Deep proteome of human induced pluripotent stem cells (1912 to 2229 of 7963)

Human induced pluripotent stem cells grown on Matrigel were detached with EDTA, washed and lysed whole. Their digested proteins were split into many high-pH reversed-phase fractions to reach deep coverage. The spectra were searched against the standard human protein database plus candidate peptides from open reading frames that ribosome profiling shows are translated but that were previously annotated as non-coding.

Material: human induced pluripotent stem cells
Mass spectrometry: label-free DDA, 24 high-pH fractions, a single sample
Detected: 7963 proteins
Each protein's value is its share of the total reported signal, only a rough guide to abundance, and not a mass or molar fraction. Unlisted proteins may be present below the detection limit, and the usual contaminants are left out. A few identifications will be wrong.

rank	gene	description	amount (ppm)
1912	NOP53	Ribosome biogenesis protein NOP53	83
1913	TFB1M	Dimethyladenosine transferase 1, mitochondrial	83
1914	ANKFY1	Rabankyrin-5	83
1915	NAGK	N-acetyl-D-glucosamine kinase	83
1916	PITPNB	Phosphatidylinositol transfer protein beta isoform	83
1917	PSME2	Proteasome activator complex subunit 2	83
1918	RPL35A	Large ribosomal subunit protein eL33	83
1919	KIFC1	Kinesin-like protein KIFC1	83
1920	SH3GLB2	Endophilin-B2	83
1921	ERC1	ELKS/Rab6-interacting/CAST family member 1	83
1922	INF2	Inverted formin-2	83
1923	RBM27	RNA-binding protein 27	82
1924	GTF3C5	General transcription factor 3C polypeptide 5	82
1925	COPS4	COP9 signalosome complex subunit 4	82
1926	DUSP23	Dual specificity protein phosphatase 23	82
1927	GTF3C3	General transcription factor 3C polypeptide 3	82
1928	PTPN13	Tyrosine-protein phosphatase non-receptor type 13	82
1929	NUP58	Nucleoporin p58/p45	82
1930	GNL3	Guanine nucleotide-binding protein-like 3	82
1931	PPM1H	Protein phosphatase 1H	82
1932	BRK1	Protein BRICK1	82
1933	SMARCA1	SWI/SNF-related matrix-associated actin-dependent regulator of chromatin subfamily A member 1	82
1934	PGM2L1	Glucose 1,6-bisphosphate synthase	82
1935	TSFM	Elongation factor Ts, mitochondrial	82
1936	POLR1D	DNA-directed RNA polymerases I and III subunit RPAC2	82
1937	RAB5B	Ras-related protein Rab-5B	82
1938	PCDH1	Protocadherin-1	82
1939	CIAO2B	Cytosolic iron-sulfur assembly component 2B	81
1940	SORL1	Sortilin-related receptor	81
1941	PFDN6	Prefoldin subunit 6	81
1942	ISYNA1	Inositol-3-phosphate synthase 1	81
1943	SNX5	Sorting nexin-5	81
1944	SNAP23	Synaptosomal-associated protein 23	81
1945	NRBP1	Nuclear receptor-binding protein	81
1946	SDF2	Stromal cell-derived factor 2	81
1947	MTR	Methionine synthase	81
1948	ARPC1B	Actin related protein 2/3 complex subunit 1B	81
1949	BUD23	18S rRNA (guanine-N(7))-methyltransferase	81
1950	SHC1	SHC-transforming protein 1	81
1951	KIF15	Kinesin-like protein KIF15	81
1952	GIT1	ARF GTPase-activating protein GIT1	81
1953	RNF2	E3 ubiquitin-protein ligase RING2	81
1954	ACBD6	Acyl-CoA-binding domain-containing protein 6	81
1955	HAUS1	HAUS augmin-like complex subunit 1	81
1956	SRPRB	Signal recognition particle receptor subunit beta	81
1957	ARHGEF10	Rho guanine nucleotide exchange factor 10	81
1958	PARD3	Partitioning defective 3 homolog	81
1959	KEAP1	Kelch-like ECH-associated protein 1	81
1960	RNASEH2B	Ribonuclease H2 subunit B	80
1961	OSBPL10	Oxysterol-binding protein-related protein 10	80
1962	UHRF1	E3 ubiquitin-protein ligase UHRF1	80
1963	IKBIP	Inhibitor of nuclear factor kappa-B kinase-interacting protein	80
1964	SCYL2	SCY1-like protein 2	80
1965	GMPPA	Mannose-1-phosphate guanylyltransferase regulatory subunit alpha	80
1966	ELOA	Elongin-A	80
1967	PUM2	Pumilio homolog 2	80
1968	ACP1	Low molecular weight phosphotyrosine protein phosphatase	80
1969	TRIP13	Pachytene checkpoint protein 2 homolog	80
1970	FAM3C	Protein FAM3C	80
1971	PRCC	Proline-rich protein PRCC	80
1972	RIOX2	Ribosomal oxygenase 2	80
1973	PSMA4	Proteasome subunit alpha type-4	80
1974	ATR	Serine/threonine-protein kinase ATR	80
1975	ATL3	Atlastin-3	80
1976	EIF1	Eukaryotic translation initiation factor 1	79
1977	GNL1	Guanine nucleotide-binding protein-like 1	79
1978	ELP3	Elongator complex protein 3	79
1979	CTR9	RNA polymerase-associated protein CTR9 homolog	79
1980	ABI2	Abl interactor 2	79
1981	YBEY	Endoribonuclease YbeY	79
1982	DAPK3	Death-associated protein kinase 3	79
1983	SRSF5	Serine/arginine-rich splicing factor 5	79
1984	ZMYND8	MYND-type zinc finger-containing chromatin reader ZMYND8	79
1985	FPGS	Folylpolyglutamate synthase, mitochondrial	79
1986	SEC16A	Protein transport protein Sec16A	79
1987	PXDN	Peroxidasin homolog	79
1988	TXNDC12	Thioredoxin domain-containing protein 12	79
1989	PRPF3	U4/U6 small nuclear ribonucleoprotein Prp3	79
1990	NT5C3A	Cytosolic 5'-nucleotidase 3A	79
1991	SPTLC2	Serine palmitoyltransferase 2	79
1992	EDC3	Enhancer of mRNA-decapping protein 3	79
1993	PARD6B	Partitioning defective 6 homolog beta	79
1994	PDCD5	Programmed cell death protein 5	79
1995	AARSD1	Alanyl-tRNA editing protein Aarsd1	79
1996	PIGT	GPI-anchor transamidase component PIGT	79
1997	PPT1	Palmitoyl-protein thioesterase 1	79
1998	LEO1	RNA polymerase-associated protein LEO1	78
1999	CAMSAP1	Calmodulin-regulated spectrin-associated protein 1	78
2000	TMED9	Transmembrane emp24 domain-containing protein 9	78
2001	CTH	Cystathionine gamma-lyase	78
2002	PAK1IP1	p21-activated protein kinase-interacting protein 1	78
2003	FAM98B	Protein FAM98B	78
2004	GALK1	Galactokinase	78
2005	TAB1	TGF-beta-activated kinase 1 and MAP3K7-binding protein 1	78
2006	RICTOR	Rapamycin-insensitive companion of mTOR	78
2007	RNGTT	mRNA-capping enzyme	77
2008	BLM	RecQ-like DNA helicase BLM	77
2009	ZMYM4	Zinc finger MYM-type protein 4	77
2010	MAP4K3	Mitogen-activated protein kinase kinase kinase kinase 3	77
2011	BOP1	Ribosome biogenesis protein BOP1	77
2012	MAZ	Myc-associated zinc finger protein	77
2013	TARDBP	TAR DNA-binding protein 43	77
2014	GTF3C4	General transcription factor 3C polypeptide 4	77
2015	UBN2	Ubinuclein-2	77
2016	SAR1B	Small COPII coat GTPase SAR1B	77
2017	PFDN1	Prefoldin subunit 1	77
2018	EPCAM	Epithelial cell adhesion molecule	77
2019	PIP4K2C	Phosphatidylinositol 5-phosphate 4-kinase type-2 gamma	77
2020	GOLGA4	Golgin subfamily A member 4	77
2021	RPA3	Replication protein A 14 kDa subunit	77
2022	NXF1	Nuclear RNA export factor 1	76
2023	CORO7	Coronin-7	76
2024	GOLM1	Golgi membrane protein 1	76
2025	OVCA2	Esterase OVCA2	76
2026	QSER1	Glutamine and serine-rich protein 1	76
2027	GYG1	Glycogenin-1	76
2028	CDC42BPB	Serine/threonine-protein kinase MRCK beta	76
2029	LSR	Lipolysis-stimulated lipoprotein receptor	76
2030	COL6A1	Collagen alpha-1(VI) chain	76
2031	NCAPH	Condensin complex subunit 2	76
2032	TACC3	Transforming acidic coiled-coil-containing protein 3	76
2033	LSM14A	Protein LSM14 homolog A	76
2034	MTA3	Metastasis-associated protein MTA3	76
2035	VAC14	Protein VAC14 homolog	76
2036	SNX1	Sorting nexin-1	76
2037	MRPL46	Large ribosomal subunit protein mL46	76
2038	DHX37	Probable ATP-dependent RNA helicase DHX37	76
2039	NIPBL	Nipped-B-like protein	75
2040	ADK	Adenosine kinase	75
2041	S100A13	Protein S100-A13	75
2042	ANKRD17	Ankyrin repeat domain-containing protein 17	75
2043	WNK1	Serine/threonine-protein kinase WNK1	75
2044	FAH	Fumarylacetoacetase	75
2045	GNAS	Guanine nucleotide-binding protein G(s) subunit alpha isoforms XLas	75
2046	THADA	tRNA (32-2'-O)-methyltransferase regulator THADA	75
2047	DDX41	Probable ATP-dependent RNA helicase DDX41	75
2048	BACC1	BPTF-associated chromatin complex component 1	75
2049	TUBB6	Tubulin beta-6 chain	75
2050	CNP	2',3'-cyclic-nucleotide 3'-phosphodiesterase	75
2051	HMGA1	High mobility group protein HMG-I/HMG-Y	75
2052	QDPR	Dihydropteridine reductase	74
2053	GOLIM4	Golgi integral membrane protein 4	74
2054	NARS2	Asparaginyl-tRNA synthetase	74
2055	RPE	Ribulose-phosphate 3-epimerase	74
2056	AMDHD2	N-acetylglucosamine-6-phosphate deacetylase	74
2057	NIF3L1	NIF3-like protein 1	74
2058	NECTIN1	Nectin-1	74
2059	DYSF	Dysferlin	74
2060	ACOT13	Acyl-coenzyme A thioesterase 13	74
2061	KIF23	Kinesin-like protein KIF23	74
2062	MYCBP	c-Myc-binding protein	74
2063	PBDC1	Protein PBDC1	74
2064	EED	Polycomb protein EED	74
2065	YWHAH	14-3-3 protein eta	74
2066	FLNC	Filamin-C	74
2067	PDCL3	Phosducin-like protein 3	74
2068	CIRBP	Cold-inducible RNA-binding protein	74
2069	IDO1	Indoleamine 2,3-dioxygenase 1	74
2070	ZNF121	Zinc finger protein 121	74
2071	GPT2	Alanine aminotransferase 2	74
2072	LTN1	E3 ubiquitin-protein ligase listerin	74
2073	TRIP11	Thyroid receptor-interacting protein 11	74
2074	SMG1	Serine/threonine-protein kinase SMG1	74
2075	DPM1	Dolichol-phosphate mannosyltransferase subunit 1	74
2076	ZNF598	E3 ubiquitin-protein ligase ZNF598	74
2077	SYNJ2BP	Synaptojanin-2-binding protein	74
2078	LSM12	Protein LSM12	73
2079	BCAP31	B-cell receptor-associated protein 31	73
2080	ECI1	Enoyl-CoA delta isomerase 1, mitochondrial	73
2081	PIN4	Peptidyl-prolyl cis-trans isomerase NIMA-interacting 4	73
2082	NUBP2	Cytosolic Fe-S cluster assembly factor NUBP2	73
2083	MT-CO2	Cytochrome c oxidase subunit 2	73
2084	ARIH1	E3 ubiquitin-protein ligase ARIH1	72
2085	PTGES2	Prostaglandin E synthase 2	72
2086	MRTO4	mRNA turnover protein 4 homolog	72
2087	IRF2BPL	Probable E3 ubiquitin-protein ligase IRF2BPL	72
2088	EIF1AD	Probable RNA-binding protein EIF1AD	72
2089	RPS24	Small ribosomal subunit protein eS24	72
2090	ZMPSTE24	CAAX prenyl protease 1 homolog	72
2091	INTS7	Integrator complex subunit 7	72
2092	IDH3A	Isocitrate dehydrogenase [NAD] subunit alpha, mitochondrial	72
2093	TRAPPC11	Trafficking protein particle complex subunit 11	72
2094	BAX	Apoptosis regulator BAX	72
2095	TRA2A	Transformer-2 protein homolog alpha	72
2096	USP19	Ubiquitin carboxyl-terminal hydrolase 19	72
2097	TWF1	Twinfilin-1	72
2098	CTSA	Lysosomal protective protein	72
2099	YTHDC1	YTH domain-containing protein 1	72
2100	ZNF574	Zinc finger protein 574	72
2101	GSS	Glutathione synthetase	71
2102	ROR1	Inactive tyrosine-protein kinase transmembrane receptor ROR1	71
2103	FDXR	NADPH:adrenodoxin oxidoreductase, mitochondrial	71
2104	TFB2M	Dimethyladenosine transferase 2, mitochondrial	71
2105	MVD	Diphosphomevalonate decarboxylase	71
2106	ARF6	ADP-ribosylation factor 6	71
2107	FBXO22	F-box only protein 22	71
2108	CLTA	Clathrin light chain A	71
2109	SPTBN2	Spectrin beta chain, non-erythrocytic 2	71
2110	CHEK1	Serine/threonine-protein kinase Chk1	71
2111	GDAP1	Ganglioside-induced differentiation-associated protein 1	71
2112	SUPV3L1	ATP-dependent RNA helicase SUPV3L1, mitochondrial	71
2113	L2HGDH	L-2-hydroxyglutarate dehydrogenase, mitochondrial	71
2114	ADI1	Acireductone dioxygenase	71
2115	ITPR2	Inositol 1,4,5-trisphosphate-gated calcium channel ITPR2	71
2116	PRKAA1	5'-AMP-activated protein kinase catalytic subunit alpha-1	71
2117	ITSN1	Intersectin-1	71
2118	MEMO1	Protein MEMO1	71
2119	MAD2L2	Mitotic spindle assembly checkpoint protein MAD2B	71
2120	PAWR	PRKC apoptosis WT1 regulator protein	70
2121	CCNA2	Cyclin-A2	70
2122	MRPL44	Large ribosomal subunit protein mL44	70
2123	PTGIS	Prostacyclin synthase	70
2124	CARM1	Histone-arginine methyltransferase CARM1	70
2125	ZPR1	Zinc finger protein ZPR1	70
2126	DHX38	Pre-mRNA-splicing factor ATP-dependent RNA helicase PRP16	70
2127	SPAG5	Sperm-associated antigen 5	70
2128	MRPS17	Small ribosomal subunit protein uS17m	70
2129	SSU72	RNA polymerase II subunit A C-terminal domain phosphatase SSU72	70
2130	OGA	Protein O-GlcNAcase	70
2131	RBPJ	Recombining binding protein suppressor of hairless	70
2132	PACSIN3	Protein kinase C and casein kinase substrate in neurons protein 3	70
2133	THOC7	THO complex subunit 7	70
2134	CDC7	Cell division cycle 7-related protein kinase	70
2135	CDC37	Hsp90 co-chaperone Cdc37	70
2136	SEPTIN8	Septin-8	69
2137	TTI1	TELO2-interacting protein 1 homolog	69
2138	TONSL	Tonsoku-like protein	69
2139	DDI2	Protein DDI1 homolog 2	69
2140	MRPS11	Small ribosomal subunit protein uS11m	69
2141	SCAF4	SR-related and CTD-associated factor 4	69
2142	POM121C	Nuclear envelope pore membrane protein POM 121C	69
2143	AIP	AH receptor-interacting protein	69
2144	ZNF460	Zinc finger protein 460	69
2145	MRPL3	Large ribosomal subunit protein uL3m	69
2146	HMG20A	High mobility group protein 20A	69
2147	HAUS6	HAUS augmin-like complex subunit 6	69
2148	BCAS2	Pre-mRNA-splicing factor SPF27	69
2149	MARCKS	Myristoylated alanine-rich C-kinase substrate	69
2150	RECQL	ATP-dependent DNA helicase Q1	69
2151	MOB1A/MOB1B	MOB kinase activator 1A	69
2152	PRPS2	Ribose-phosphate pyrophosphokinase 2	69
2153	LRWD1	Leucine-rich repeat and WD repeat-containing protein 1	68
2154	CTDP1	RNA polymerase II subunit A C-terminal domain phosphatase	68
2155	ACADSB	Short/branched chain specific acyl-CoA dehydrogenase, mitochondrial	68
2156	PHACTR4	Phosphatase and actin regulator 4	68
2157	MEPCE	7SK snRNA methylphosphate capping enzyme	68
2158	ROCK1	Rho-associated protein kinase 1	68
2159	SPECC1	Cytospin-B	68
2160	RSF1	Remodeling and spacing factor 1	68
2161	SAP30	Histone deacetylase complex subunit SAP30	68
2162	TSC2	Tuberin	68
2163	TFIP11	Tuftelin-interacting protein 11	68
2164	PRR12	Proline-rich protein 12	68
2165	NCAPD3	Condensin-2 complex subunit D3	68
2166	FRAS1	Extracellular matrix organizing protein FRAS1	68
2167	UFL1	E3 UFM1-protein ligase 1	68
2168	EIF2B4	Translation initiation factor eIF2B subunit delta	68
2169	POLR3A	DNA-directed RNA polymerase III subunit RPC1	68
2170	TPP1	Tripeptidyl-peptidase 1	68
2171	UBAP2L	Ubiquitin-associated protein 2-like	68
2172	RAB15	Ras-related protein Rab-15	68
2173	PPFIBP1	Liprin-beta-1	68
2174	POM121	Nuclear envelope pore membrane protein POM 121	68
2175	KIF20A	Kinesin-like protein KIF20A	68
2176	MRPL17	Large ribosomal subunit protein bL17m	68
2177	ACAD9	Complex I assembly factor ACAD9, mitochondrial	68
2178	P3H1	Prolyl 3-hydroxylase 1	68
2179	RBM34	RNA-binding protein 34	68
2180	MAD1L1	Mitotic spindle assembly checkpoint protein MAD1	68
2181	ZNF691	Zinc finger protein 691	68
2182	TAOK1	Serine/threonine-protein kinase TAO1	67
2183	PCCA	Propionyl-CoA carboxylase alpha chain, mitochondrial	67
2184	GINS4	DNA replication complex GINS protein SLD5	67
2185	ENO2	Gamma-enolase	67
2186	ARID3B	AT-rich interactive domain-containing protein 3B	67
2187	SAAL1	Protein SAAL1	67
2188	TMBIM6	Bax inhibitor 1	67
2189	DMXL1	DmX-like protein 1	67
2190	QTRT2	Queuine tRNA-ribosyltransferase accessory subunit 2	67
2191	HGS	Hepatocyte growth factor-regulated tyrosine kinase substrate	67
2192	CYB5R2	NADH-cytochrome b5 reductase 2	67
2193	TBC1D15	TBC1 domain family member 15	67
2194	FREM2	FRAS1-related extracellular matrix protein 2	67
2195	MAN1B1	Endoplasmic reticulum mannosyl-oligosaccharide 1,2-alpha-mannosidase	67
2196	TRAF2	TNF receptor-associated factor 2	67
2197	NOP10	H/ACA ribonucleoprotein complex subunit 3	67
2198	MAU2	MAU2 chromatid cohesion factor homolog	67
2199	UBXN1	UBX domain-containing protein 1	67
2200	CDC73	Parafibromin	67
2201	EXOC6B	Exocyst complex component 6B	67
2202	SREK1	Splicing regulatory glutamine/lysine-rich protein 1	67
2203	BZW1	eIF5-mimic protein 2	67
2204	UBXN7	UBX domain-containing protein 7	67
2205	GTF2F2	General transcription factor IIF subunit 2	67
2206	SCAMP3	Secretory carrier-associated membrane protein 3	67
2207	RAP1B	Ras-related protein Rap-1b	67
2208	PPP6C	Serine/threonine-protein phosphatase 6 catalytic subunit	67
2209	MED24	Mediator of RNA polymerase II transcription subunit 24	66
2210	PARP2	Poly [ADP-ribose] polymerase 2	66
2211	SUN1	SUN domain-containing protein 1	66
2212	FAT1	Protocadherin Fat 1	66
2213	SUOX	Sulfite oxidase, mitochondrial	66
2214	BPHL	Serine hydrolase BPHL	66
2215	NF1	Neurofibromin	66
2216	TMED2	Transmembrane emp24 domain-containing protein 2	66
2217	CHMP4B	Charged multivesicular body protein 4b	66
2218	PPP4R2	Serine/threonine-protein phosphatase 4 regulatory subunit 2	66
2219	FASTKD1	FAST kinase domain-containing protein 1, mitochondrial	66
2220	POLR2C	DNA-directed RNA polymerase II subunit RPB3	66
2221	SEL1L	Protein sel-1 homolog 1	66
2222	PYCARD	Apoptosis-associated speck-like protein containing a CARD	66
2223	PPP2R5E	Serine/threonine-protein phosphatase 2A 56 kDa regulatory subunit epsilon isoform	66
2224	MSH3	DNA mismatch repair protein Msh3	66
2225	VSNL1	Visinin-like protein 1	66
2226	AVL9	Late secretory pathway protein AVL9 homolog	66
2227	EIF2B1	Translation initiation factor eIF2B subunit alpha	66
2228	NXN	Nucleoredoxin	66
2229	RTTN	Rotatin	66